# PA14_23810 (Putative aspartate-semialdehyde dehydrogenase) in Pseudomonas aeruginosa

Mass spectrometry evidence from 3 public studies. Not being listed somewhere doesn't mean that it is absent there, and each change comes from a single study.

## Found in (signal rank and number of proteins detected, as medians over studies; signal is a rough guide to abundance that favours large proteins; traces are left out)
* cultured cells: rank 1900 of 3300 (2 studies, 1400 to 2500)

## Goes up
* nutrient-replete growth vs 48 h nitrogen starvation, in Pseudomonas aeruginosa UCBPP-PA14 cells in MOPS minimal medium: 2.2× (n=4)
* 3 h vs 1 h of growth, in Pseudomonas aeruginosa PA14 liquid cultures: 2× (n=4)

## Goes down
* 10 h vs 1 h of growth, in Pseudomonas aeruginosa PA14 liquid cultures: 1.7× (n=4)